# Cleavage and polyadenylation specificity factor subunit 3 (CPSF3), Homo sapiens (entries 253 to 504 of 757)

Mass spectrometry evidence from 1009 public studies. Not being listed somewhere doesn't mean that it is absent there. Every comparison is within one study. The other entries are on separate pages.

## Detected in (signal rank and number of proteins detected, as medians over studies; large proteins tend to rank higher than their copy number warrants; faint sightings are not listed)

• T47D cells  no. 1700 of 4800 (7 studies, 950 to 2600)
• AML cells  no. 1900 of 6000 (3 studies, 1500 to 2400)
• MDA-MB-468 cells  no. 1900 of 6200 (4 studies, 710 to 2200)
• choroid plexus organoids  no. 1900 of 6300 (1 study)
• MCF10A cells  no. 2000 of 6800 (6 studies, 890 to 2600)
• NCI-H2030 cells  no. 1800 of 5600 (2 studies, 1600 to 2100)
• cortical organoids  no. 1700 of 4900 (4 studies, 1500 to 3500)
• 451Lu cells  no. 1600 of 4000 (1 study)
• LS174T cells  no. 1700 of 4700 (2 studies, 1200 to 2200)
• A549 cells (Homo sapiens with Severe acute respiratory syndrome coronavirus 2)  no. 1700 of 4500 (3 studies, 1300 to 2700)
• SK-N-SH cells (Homo sapiens with Japanese encephalitis virus)  no. 1400 of 3200 (1 study)
• Huh7 cells  no. 2100 of 7200 (11 studies, middle half 1900 to 2600)
• Capan-2 cells  no. 1700 of 4900 (1 study)
• Hep3B2.1-7 cells  no. 2000 of 6600 (1 study)
• NCI-H23 cells  no. 1900 of 6100 (2 studies, 1900 to 2000)
• BEAS-2B cells  no. 1800 of 5100 (2 studies, 1600 to 2000)
• SCC13 cells  no. 1600 of 4400 (1 study)
• BJ-5ta cells  no. 2000 of 6400 (1 study)
• SK-N-SH cells (Homo sapiens with Severe acute respiratory syndrome coronavirus 2)  no. 1700 of 4600 (1 study)
• LGG275 astrocytoma cells  no. 1800 of 5300 (1 study)
• lung  no. 2100 of 7300 (4 studies, 570 to 3700)
• telencephalic organoids  no. 1900 of 5900 (1 study)
• exocrine pancreas  no. 1900 of 5800 (2 studies, 1400 to 2400)
• UT-7 cells  no. 1900 of 5900 (1 study)
• fibroblasts  no. 2100 of 6800 (5 studies, 1900 to 3000)
• glioblastoma cells  no. 2000 of 6400 (5 studies, 1400 to 5000)
• BE(2)-C cells  no. 1900 of 5400 (2 studies, 1700 to 2000)
• induced neurons  no. 1900 of 5900 (5 studies, 1600 to 2200)
• NCI-H1650 cells  no. 1500 of 3300 (1 study)
• MO3.13 cells  no. 1200 of 2400 (2 studies, 1000 to 1400)
• OPM-2 cells  no. 2300 of 8100 (1 study)
• peripheral blood leukocytes  no. 1600 of 4100 (1 study)
• brain endothelial cells  no. 2300 of 8500 (1 study)
• HLE-B3 cells  no. 1700 of 4600 (1 study)
• HEK293 Flp-In cells  no. 2300 of 8400 (1 study)
• mobilized peripheral blood CD34+ cells  no. 2300 of 8300 (1 study)
• WM239A cells  no. 2200 of 7200 (1 study)
• ChiPS4 cells  no. 1600 of 3900 (1 study)
• MCF-7 cells  no. 1800 of 5000 (27 studies, middle half 1500 to 2200)
• SUP-T1 cells  no. 1300 of 2700 (2 studies, 1100 to 1500)
• SeAx cells  no. 1500 of 3500 (1 study)
• HBEC3-KT cells  no. 1700 of 4600 (1 study)
• WPMY-1 cells  no. 1400 of 3100 (1 study)
• HUVEC-CS cells  no. 2000 of 5900 (1 study)
• dentate gyrus  no. 1800 of 4900 (1 study)
• C1R cells  no. 1200 of 2200 (1 study)
• LN-229 cells  no. 1400 of 2900 (1 study)
• SK-N-BE(2)-C cells  no. 1800 of 4700 (1 study)
• AC16 cells (Homo sapiens with Severe acute respiratory syndrome coronavirus 2)  no. 1700 of 4400 (1 study)
• MDA-MB-231 cells  no. 1800 of 4700 (33 studies, middle half 1500 to 2100)
• EA.hy926 cells  no. 2300 of 7900 (2 studies, 1800 to 2800)
• iPSC-derived midbrain progenitor cells  no. 2100 of 6700 (1 study)
• NBL-S cells  no. 1600 of 3900 (1 study)
• HepG2 cells  no. 2000 of 5800 (21 studies, middle half 1300 to 2300)
• SK-N-SH cells (Homo sapiens with West Nile virus)  no. 1500 of 3200 (1 study)
• NLF cells  no. 1600 of 3600 (1 study)
• T24 cells  no. 2000 of 5700 (3 studies, 1400 to 2300)
• CuFi-5 cells  no. 1600 of 3700 (1 study)
• Caco-2 cells  no. 1900 of 5200 (5 studies, 1400 to 2600)
• aortic endothelial cells  no. 2400 of 8600 (1 study)
• MUTZ-3 cells  no. 1700 of 4200 (1 study)
• HPAF-II cells  no. 1500 of 3400 (2 studies, 1300 to 1800)
• HFF-1 cells  no. 2200 of 7200 (2 studies, 2000 to 2400)
• leukemic stem/progenitor cells  no. 2300 of 7800 (1 study)
• HCCLM3 cells  no. 2000 of 5800 (1 study)
• intestine  no. 1300 of 2600 (1 study)
• A375R cells  no. 2000 of 5600 (1 study)
• KM12SM cells  no. 2200 of 6700 (1 study)
• SK-OV-3 cells  no. 1800 of 4800 (3 studies, 1800 to 1900)
• bladder cancer cell lines  no. 1900 of 4900 (1 study)
• H1688 cells  no. 1200 of 2200 (1 study)
• VCaP cells  no. 2100 of 6300 (2 studies, 2000 to 2200)
• HD-MB03 cells  no. 1800 of 4300 (2 studies, 1400 to 2100)
• NCI-H1975 cells  no. 2000 of 5500 (2 studies, 1700 to 2300)
• PLB-985 cells  no. 2100 of 5900 (1 study)
• pancreatic islets  no. 2200 of 6900 (1 study)
• iPSC-derived neurons  no. 2200 of 6800 (6 studies, 920 to 3300)
• tumor pericytes  no. 2000 of 5600 (1 study)
• double-positive cells  no. 2000 of 5800 (1 study)
• HEK293T cells (Homo sapiens with Severe acute respiratory syndrome coronavirus 2)  no. 1900 of 5200 (1 study)
• AsPC-1 cells  no. 2000 of 5300 (2 studies, 1700 to 2300)
• lung adenocarcinoma cells  no. 2300 of 7100 (2 studies, 900 to 3600)
• ERα-CALUX cells  no. 1900 of 4700 (1 study)
• THP-1 macrophages  no. 2000 of 5200 (6 studies, 1700 to 2900)
• MCF7 and T47D cells  no. 2300 of 7400 (1 study)
• HUVEC  no. 2200 of 6500 (5 studies, 1600 to 3000)
• iPSC-derived microglia  no. 2200 of 6700 (2 studies, 1900 to 2500)
• SNU-387 cells  no. 2200 of 6300 (2 studies, 1800 to 2500)
• SEM cells  no. 2500 of 8100 (1 study)
• OCI-AML3 cells  no. 1800 of 4300 (3 studies, 1400 to 1900)
• Huh7 xenograft tumor (Homo sapiens with Mus musculus)  no. 1800 of 4400 (1 study)
• T cells  no. 1700 of 3900 (6 studies, 860 to 2300)
• NB4 cells  no. 1900 of 4900 (2 studies, 1800 to 2100)
• pancreatic stellate cells  no. 1800 of 4200 (1 study)
• luminal progenitor cells  no. 2100 of 5800 (1 study)
• DLD-1 cells  no. 1700 of 3800 (9 studies, middle half 1300 to 1800)
• ACHN cells  no. 1600 of 3400 (1 study)
• SK-MEL-2 cells  no. 2200 of 6600 (1 study)
• Calu-3 cells (Homo sapiens with Severe acute respiratory syndrome coronavirus 2)  no. 2400 of 7400 (4 studies, 1700 to 2700)
• SK-MEL-239 cells  no. 1900 of 4700 (1 study)
• MM.1S cells  no. 2100 of 5600 (8 studies, middle half 1500 to 2200)
• NCI-H292 cells  no. 2200 of 6000 (1 study)
• thymus  no. 1600 of 3100 (1 study)
• HMC3 cells  no. 2500 of 8100 (2 studies, 2200 to 2900)
• U251 cells  no. 2100 of 5400 (3 studies, 2000 to 2200)
• lung endothelial cells  no. 2600 of 8500 (1 study)
• iPSC-derived retinal pigment epithelium  no. 2500 of 7600 (1 study)
• KM12L4a cells  no. 2100 of 5600 (1 study)
• mammary xenograft tumor (Homo sapiens with Mus musculus)  no. 2600 of 8100 (1 study)
• MFM223 and MDA-MB-231 cells  no. 2400 of 6900 (1 study)
• AGS cells  no. 2100 of 5300 (3 studies, 2000 to 2200)
• neurons  no. 2200 of 5800 (1 study)
• UPMD2 cells  no. 1600 of 3200 (1 study)
• RMG-1 cells  no. 1400 of 2500 (1 study)
• cancer-associated fibroblasts  no. 2300 of 6700 (2 studies, 2300 to 2400)
• Panc-1 cells  no. 2300 of 6600 (5 studies, 2000 to 3400)
• fibroblasts (Homo sapiens with human cytomegalovirus)  no. 2300 of 6600 (1 study)
• vertebra bone marrow  no. 2100 of 5400 (1 study)
• HFFF-TERT fibroblasts (Homo sapiens with Vaccinia virus)  no. 2400 of 6900 (2 studies, 1600 to 3200)
• diffuse intrinsic pontine glioma cells  no. 1500 of 2600 (1 study)
• hTERT RPE-1 cells  no. 2500 of 7800 (2 studies, 2000 to 3100)
• NCI-H929 cells  no. 2700 of 8500 (1 study)
• bone marrow mesenchymal stem cells  no. 2400 of 7100 (1 study)
• iPSC-derived myoblasts  no. 2200 of 5700 (1 study)
• endothelial colony forming cells  no. 2700 of 8300 (1 study)
• astrocytes (Homo sapiens with Human immunodeficiency virus 1 with Severe acute respiratory syndrome coronavirus 2)  no. 2200 of 5600 (1 study)
• JHOC-5 cells  no. 2400 of 6900 (2 studies, 2200 to 2700)
• Huh7 cells (Homo sapiens with Severe acute respiratory syndrome coronavirus 2)  no. 2200 of 5900 (2 studies, 2000 to 2500)
• HFFF-TERT fibroblasts  no. 2400 of 6900 (2 studies, 1600 to 3200)
• GP2d cells  no. 2300 of 6200 (1 study)
• adrenal gland  no. 2400 of 6900 (2 studies, 2100 to 2800)
• OVCAR-8 cells  no. 2300 of 6300 (2 studies, 1900 to 2800)
• KM12C cells  no. 2400 of 6800 (1 study)
• colorectal tumor  no. 2600 of 8000 (2 studies, 1200 to 4100)
• Caki-2 cells  no. 1700 of 3300 (1 study)
• SW480 and SW620 cells  no. 1800 of 3700 (1 study)
• kidney endothelial cells  no. 2700 of 8500 (1 study)
• Hs 578T cells  no. 2200 of 5600 (2 studies, 1400 to 3100)
• cardiac organoids  no. 2100 of 5000 (2 studies, 1900 to 2200)
• Calu-3 cells  no. 2600 of 7400 (2 studies, 2400 to 2700)
• MAST109 cells  no. 2800 of 8700 (1 study)
• OVSAHO cells  no. 2100 of 5000 (1 study)
• cancer cell lines  no. 2500 of 6900 (2 studies, 1500 to 3500)
• A-498 cells  no. 2200 of 5300 (2 studies, 1800 to 2500)
• 1BR3-hTERT cells  no. 2600 of 7400 (1 study)
• placenta barrier model  no. 2500 of 7000 (1 study)
• brainstem organoids  no. 1600 of 3000 (1 study)
• honeycomb cyst airway  no. 1800 of 3500 (1 study)
• H1299 cells  no. 2500 of 7300 (3 studies, 1500 to 3600)
• skin  no. 2000 of 4700 (1 study)
• SK-BR-3 cells  no. 2200 of 5700 (2 studies, 1200 to 3300)
• kidney tubular epithelial cells  no. 2900 of 9200 (1 study)
• PNT1A cells  no. 2200 of 5300 (1 study)
• Caco-2 cells (Homo sapiens with Severe acute respiratory syndrome coronavirus 2)  no. 2100 of 5100 (4 studies, 1400 to 2600)
• proximal tubular epithelial cells  no. 2400 of 6400 (1 study)
• NCI-H838 cells  no. 1700 of 3100 (1 study)
• limbal epithelial stem cells  no. 1900 of 4100 (1 study)
• CD3+ T cells  no. 1700 of 3100 (1 study)
• neuroepithelial stem cells  no. 1700 of 3200 (1 study)
• pelvis bone marrow  no. 2200 of 5500 (1 study)
• liver endothelial cells  no. 2800 of 8400 (1 study)
• adipose tissue mast cells  no. 1700 of 3000 (1 study)
• mammary epithelial and breast cancer cell lines  no. 2000 of 4300 (1 study)
• induced hepatocytes  no. 2300 of 5900 (1 study)
• urothelial tumor cells  no. 1900 of 3700 (1 study)
• CHME3 cells  no. 1900 of 3800 (1 study)
• H1792 cells  no. 1600 of 2900 (1 study)
• JJN-3 cells  no. 2800 of 8400 (1 study)
• 22Rv1 cells  no. 2200 of 5200 (7 studies, 1500 to 2700)
• chronic lymphocytic leukemia cells  no. 1900 of 3800 (3 studies, 1200 to 2200)
• breast tumor  no. 2100 of 4700 (4 studies, 1800 to 3900)
• activated CD4+ T cells  no. 1800 of 3400 (1 study)
• ECRF24 cells  no. 1800 of 3300 (1 study)
• differentiated neurons  no. 1700 of 3200 (1 study)
• 2102Ep cells  no. 1700 of 3200 (1 study)
• cardiac endothelial cells  no. 2800 of 8400 (1 study)
• HK-2 cells  no. 2100 of 4600 (2 studies, 2000 to 2200)
• skin mast cells  no. 1700 of 2900 (1 study)
• A549-ACE2 cells  no. 2300 of 5700 (3 studies, 1500 to 2600)
• Huh1 cells  no. 2400 of 5900 (2 studies, 1800 to 2900)
• A1847 cells  no. 2000 of 4400 (1 study)
• A549-ACE2 cells (Homo sapiens with Severe acute respiratory syndrome-related coronavirus)  no. 2300 of 5700 (1 study)
• patient-derived glioblastoma cells  no. 2000 of 4100 (1 study)
• AMO-1 cells  no. 1900 of 3900 (2 studies, 1400 to 2500)
• iPSC-derived astrocytes (Homo sapiens with JC polyomavirus)  no. 2700 of 7600 (1 study)
• astrocytes  no. 2300 of 5600 (1 study)
• 786-O cells  no. 1500 of 2200 (1 study)
• HepAD38 cells  no. 2100 of 4400 (1 study)
• naive pluripotent stem cells  no. 2100 of 4300 (1 study)
• HFFF-TERT fibroblasts (Homo sapiens with Human betaherpesvirus 5)  no. 2600 of 7000 (2 studies, 1800 to 3400)
• 143B cells  no. 2100 of 4500 (1 study)
• cardiac microtissue  no. 1800 of 3300 (1 study)
• glioblastoma stem cells  no. 1600 of 2500 (1 study)
• A549 cells (Homo sapiens with Influenza B virus)  no. 2300 of 5300 (1 study)
• HFF-1 cells (Homo sapiens with Human betaherpesvirus 5)  no. 2300 of 5100 (1 study)
• blood outgrowth endothelial cells  no. 2900 of 8300 (1 study)
• kidney organoids  no. 2000 of 3800 (2 studies, 1700 to 2200)
• colon cancer cells  no. 2500 of 6100 (1 study)
• A549-ACE2 cells (Homo sapiens with Severe acute respiratory syndrome coronavirus 2)  no. 2400 of 5700 (3 studies, 1600 to 2700)
• astrocytes (Homo sapiens with Severe acute respiratory syndrome coronavirus 2)  no. 2400 of 5600 (1 study)
• DKFZ-BT40 cells  no. 2400 of 5600 (1 study)
• conventional CD4+ T cells  no. 1800 of 3000 (1 study)
• articular chondrocytes  no. 2700 of 7200 (1 study)
• regulatory T cells  no. 1800 of 3100 (1 study)
• Ishikawa cells  no. 2400 of 5400 (2 studies, 2100 to 2600)
• iPSC-derived astrocytes  no. 2700 of 6800 (4 studies, 1700 to 2900)
• Mast97 cells  no. 3000 of 8700 (1 study)
• enteroids  no. 2600 of 6300 (1 study)
• osteoblasts  no. 2700 of 7100 (1 study)
• CD8+ T cells  no. 1700 of 2900 (1 study)
• LPS141 cells  no. 2600 of 6600 (1 study)
• bone marrow plasma cells  no. 2300 of 4900 (2 studies, 2200 to 2400)
• N/TERT keratinocytes  no. 2200 of 4700 (1 study)
• craniopharyngioma  no. 2000 of 3600 (1 study)
• PC-3 and PC-3M cells  no. 1700 of 2600 (1 study)
• ovarian tumor  no. 2800 of 7300 (3 studies, 2300 to 3000)
• pancreas  no. 2400 of 5400 (2 studies, 2300 to 2500)
• CaOV3 cells  no. 2300 of 5000 (1 study)
• kidney tubules  no. 2300 of 5000 (1 study)
• trophectoderm stem cells  no. 1800 of 3000 (1 study)
• RCC4 cells  no. 2600 of 6300 (1 study)
• induced regulatory T cells  no. 2000 of 3500 (1 study)
• SK-HEP-1 cells  no. 2000 of 3600 (1 study)
• KCNR cells  no. 3100 of 8700 (1 study)
• differentiated neural progenitor cells  no. 2600 of 5900 (1 study)
• trophoblast stem cells  no. 2400 of 5200 (2 studies)
• DKFZ-BT66 cells  no. 2500 of 5700 (1 study)
• IMR-32 cells  no. 1900 of 3200 (1 study)
• brain  no. 2500 of 5500 (2 studies, 1800 to 3200)
• coronary artery endothelial cells  no. 2300 of 4800 (2 studies, 1600 to 3000)
• brain microvascular endothelial cells  no. 2400 of 5100 (4 studies, 1900 to 3700)
• BLM cells  no. 3000 of 7700 (1 study)
• low-density neutrophils  no. 1900 of 3200 (1 study)
• skin fibroblasts  no. 2200 of 4300 (6 studies, 1800 to 4700)
• HEL cells  no. 2500 of 5500 (1 study)
• endothelial cells  no. 2300 of 4300 (1 study)
• UPMM3 cells  no. 2000 of 3200 (1 study)
• LNCaP AI cells  no. 2800 of 6700 (1 study)
• MelJuSo cells  no. 2500 of 5000 (2 studies, 2200 to 2800)
• CHLA-266 cells  no. 1800 of 2700 (1 study)
• RPTEC/TERT1 cells  no. 2000 of 3300 (2 studies, 1800 to 2300)
• placenta  no. 1800 of 2500 (1 study)
• skin-derived mast cells  no. 2200 of 4100 (1 study)
• HGEK-16 gingival keratinocytes (Homo sapiens with Aggregatibacter aphrophilus with Aggregatibacter actinomycetemcomitans)  no. 2000 of 3300 (1 study)
• THP-1 cells (Homo sapiens with Mycobacterium marinum)  no. 1900 of 3100 (1 study)
• BxPC-3 cells  no. 2000 of 3400 (2 studies)
• colon organoids  no. 2600 of 5400 (2 studies, 2200 to 3000)
• HEK293A cells  no. 2300 of 4400 (1 study)
• dermal lymphatic endothelial cells  no. 2400 of 4600 (1 study)
• low-grade serous ovarian carcinoma cell lines  no. 2600 of 5500 (1 study)
• neutrophils  no. 2500 of 5000 (1 study)
• H4 cells  no. 2600 of 5100 (1 study)